## Pseudomonas aeruginosa Phosphatidic acid phosphatase type 2/haloperoxidase domain-containing protein (PA14_11960)

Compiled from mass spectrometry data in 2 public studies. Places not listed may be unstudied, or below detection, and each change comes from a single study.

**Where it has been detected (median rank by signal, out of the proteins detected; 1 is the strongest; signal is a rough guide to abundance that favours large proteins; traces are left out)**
- cultured cells [#2500 of 4400 (1 study)]

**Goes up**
- 3 h vs 1 h of growth, in Pseudomonas aeruginosa PA14 liquid cultures: 2.1× (n=4)

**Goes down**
- 6 h vs 1 h of growth, in Pseudomonas aeruginosa PA14 liquid cultures: 2.1× (n=4)
- 10 h vs 1 h of growth, in Pseudomonas aeruginosa PA14 liquid cultures: 1.7× (n=4)